A0A0G2K5A4 (Uncharacterized protein) in Rattus norvegicus

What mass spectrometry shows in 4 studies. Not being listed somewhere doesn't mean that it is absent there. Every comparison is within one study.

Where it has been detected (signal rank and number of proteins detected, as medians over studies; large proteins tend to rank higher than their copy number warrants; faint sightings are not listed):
spermatids: #390 of 4200 (1 study)
spermatocytes: #500 of 4300 (1 study)
Sertoli cells: #920 of 4400 (1 study)
primitive heart tube: #1700 of 7100 (1 study)
heart primordium: #2100 of 7200 (1 study)
brain: #1900 of 3300 (1 study)
thymus: #2100 of 3800 (1 study)